**DG 18:1_20:5**

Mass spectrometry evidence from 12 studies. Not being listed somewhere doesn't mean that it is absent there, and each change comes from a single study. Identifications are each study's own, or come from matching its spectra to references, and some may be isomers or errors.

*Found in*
liver (Mus musculus): 4 studies
blood plasma (Homo sapiens): 2 studies
blood plasma (Mus musculus): 2 studies
MCF-7 cells (Homo sapiens): 1 study
T-47D cells (Homo sapiens): 1 study
A549 cells (Homo sapiens): 1 study
HT-1080 cells (Homo sapiens): 1 study
feces (Mus musculus): 1 study
kidney (Mus musculus): 1 study
small intestine (Mus musculus): 1 study
liver tumor (Mus musculus): 1 study
heart ventricle (Mus musculus): 1 study
white adipose tissue (Myotis lucifugus): 1 study

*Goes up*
streptozotocin-induced diabetes (16 weeks) vs non-diabetic vehicle, in blood plasma of adult male FVB/NJ mice: 1.9-fold (n=6)
Fads2 knockout vs wild type, in liver of 8-10 week old male C57BL/6J mice: 2.4-fold (n=3)

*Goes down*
palbociclib (200 nM, 7 days) vs DMSO, in human MCF-7 breast cancer cells: 1.8-fold (n=4)
caPI3K transgene (homozygous) vs non-transgenic, females, in ventricles of approximately 20-week-old female FVB/N mice: 1.5-fold (n=12)